Targeted negative-mode metabolite panel of lung from 3-month-old male C57BL/6N mice

Whole lungs were taken from young adult male C57BL/6NCrl mice kept on a standard chow diet and snap-frozen. Polar metabolites were extracted in cold methanol and measured against a fixed compound library by targeted triple-quadrupole LC-MS/MS in negative ion mode. Several entries cannot be told apart by this method and are reported as pairs, such as AMP or dGMP.

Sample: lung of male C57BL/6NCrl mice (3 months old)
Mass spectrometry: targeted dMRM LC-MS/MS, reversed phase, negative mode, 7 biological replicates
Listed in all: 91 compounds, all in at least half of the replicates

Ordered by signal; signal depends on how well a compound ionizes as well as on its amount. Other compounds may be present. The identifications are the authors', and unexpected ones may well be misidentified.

rank	metabolite
1	Malic acid
2	Glutathione
3	AMP or dGMP
4	Glutathione disulfide
5	Glutamic acid
6	UDP-glucose or UDP-galactose
7	Aspartic acid
8	Taurine
9	Citric acid or Isocitric acid
10	myo-Inositol
11	Glycerol 3-phosphate
12	NAD+
13	Succinic acid
14	UDP-N-acetylglucosamine
15	Citramalic acid or 2-Hydroxyglutaric acid
16	Uric acid
17	UMP
18	Phosphoethanolamine
19	dGTP or ATP
20	Lactic acid
21	IMP
22	3-Hydroxybutyric acid
23	2-Oxoglutaric acid
24	Sedoheptulose 7-phosphate
25	dGDP or ADP
26	Phenylalanine
27	Aconitic acid
28	Pantothenic acid
29	Tryptophan
30	UTP
31	Xanthine
32	2-Phosphoglyceric acid
33	Uridine
34	Tyrosine
35	CMP
36	2-Aminoadipic acid
37	Creatine
38	Methionine
39	Glutamine
40	Carnitine
41	5'-Methylthioadenosine
42	ITP
43	Mannose or Sorbose
44	Hypoxanthine
45	Malonic acid
46	cAMP
47	gamma-Glutamylcysteine
48	UDP
49	Threonine
50	Uracil
51	Salicylic acid
52	IDP
53	S-Adenosylhomocysteine
54	4-Hydroxyglutamic acid
55	Pyruvic acid
56	CDP
57	Carbamoylaspartic acid
58	Serine
59	3-Methylpyruvic acid
60	Sphinganine
61	Allantoin
62	Adenine
63	Xanthosine
64	Citrulline
65	CTP
66	Quinic acid
67	NADP+
68	FAD
69	Asparagine
70	Deoxyribose 5-phosphate
71	Histidine
72	Kynurenine
73	GTP
74	GDP
75	Maleic acid
76	trans-4-Hydroxyproline
77	4-Hydroxybenzoic acid
78	Deoxyuridine
79	Arginine
80	Adipic acid or Methylglutaric acid or 2,2-Dimethylsuccinic acid
81	Guanine
82	Leucine or Isoleucine
83	Pyridoxal 5'-phosphate
84	2-Deoxyribose
85	Proline
86	cGMP
87	Argininosuccinic acid
88	5-Hydroxyindoleacetic acid
89	Creatinine
90	Nicotinic acid mononucleotide
91	2,3-Dihydroxyisovaleric acid

The most intense signals come from TCA-cycle acids, glutathione in reduced and oxidised forms, acidic amino acids, taurine and nucleotide sugars. Signal strength in negative-mode electrospray differs widely between compounds, so the order reflects instrument response as much as concentration. Lung tissue retains blood, so part of the signal is from blood.